B3gnt7, UDP-GlcNAc:betaGal beta-1,3-N-acetylglucosaminyltransferase 7, Mus musculus

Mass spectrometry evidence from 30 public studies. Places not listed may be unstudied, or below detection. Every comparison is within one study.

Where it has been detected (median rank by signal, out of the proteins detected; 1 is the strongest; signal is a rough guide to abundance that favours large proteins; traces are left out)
* seminal vesicle fluid | rank 78 of 530 (2 studies, 62 to 94)
* colon epithelium (Mus musculus with Citrobacter rodentium) | rank 470 of 6300 (1 study)
* distal colon | rank 500 of 6000 (1 study)
* intestinal epithelial cells | rank 940 of 7300 (1 study)
* colon epithelial cells | rank 900 of 5800 (4 studies, 660 to 1100)
* large intestine | rank 1100 of 7300 (1 study)
* proximal colon | rank 1300 of 5900 (1 study)
* colon | rank 1200 of 4400 (8 studies, middle half 720 to 1900)
* colon (Mus musculus with Citrobacter rodentium) | rank 1300 of 4700 (1 study)
* colonic mucus | rank 1000 of 1500 (1 study)
* intestinal crypts | rank 2200 of 4100 (1 study)
* small intestine epithelium | rank 2900 of 4900 (1 study)
* embryonic stem cells | rank 4200 of 6800 (3 studies, 3400 to 4700)

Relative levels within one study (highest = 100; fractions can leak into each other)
* large intestine 100

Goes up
* splenic follicular B cells from mice, sorted and activated in culture with anti-IgM and IL-4 for 24 h; Myc knockout vs control: 1.5x (n=3)
* CD19+ B cells sorted from lymph nodes of adult C57BL/6 mice; LPS and IL-4 (24 h) vs naive: quantified only in LPS + IL-4 (n=3)
* EpCAM+ colonic epithelial cells sorted from distal colon of C57BL/6 mice; wild-type C. rodentium-attached cells (6 dpi) vs uninfected: 1.7x (n=3)
* EpCAM+ colonic epithelial cells sorted from distal colon of C57BL/6 mice; CRM12 C. rodentium-attached cells (6 dpi) vs uninfected: 1.8x (n=3)
* mouse embryonic stem cell-derived gastruloids; 72 h vs 0 h: quantified only in 72 h (n=3)
* mouse embryonic stem cell-derived gastruloids; 96 h vs 0 h: quantified only in 96 h (n=3)
* mouse embryonic stem cell-derived gastruloids; 120 h vs 0 h: quantified only in 120 h (n=3)
* intestinal crypts from 100-day-old Apc+/Min mice; Stard7 intestinal epithelial knockout vs Stard7 floxed control, in Apc+/Min mice: 2.9x (n=5)
* mini-gut organoids grown from mouse Lgr5+ intestinal stem cells in Matrigel; differentiated enterocyte-like state (Wnt inhibition with IWP-2) vs crypt-like state (Wnt stimulation with CHIR99021): 14x (n=3)
* mini-gut organoids grown in Matrigel from mouse Lgr5+ intestinal stem cells; differentiated (Wnt inhibition, IWP-2) vs crypt-like (Wnt stimulation, CHIR99021): 13x (n=3)

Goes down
* colon of adult C57BL/6 mice; DSS-induced colitis vs healthy control: 5.7x (n=2)
* mouse MIN6 pancreatic beta-cells; Tmed6 knockdown vs control: 1.8x (n=4)